**Cavia porcellus DDX21 Uncharacterized protein**

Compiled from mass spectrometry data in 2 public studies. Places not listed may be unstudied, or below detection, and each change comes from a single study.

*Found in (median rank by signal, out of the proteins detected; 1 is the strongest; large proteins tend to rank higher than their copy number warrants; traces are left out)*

- sclera  no. 860 of 6100 (1 study)
- choroid  no. 1300 of 6700 (1 study)
- retina  no. 1400 of 6600 (1 study)

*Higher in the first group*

- left ventricle free wall of guinea pig hearts | aortic constriction plus isoproterenol heart failure vs sham control | 2x (n=4)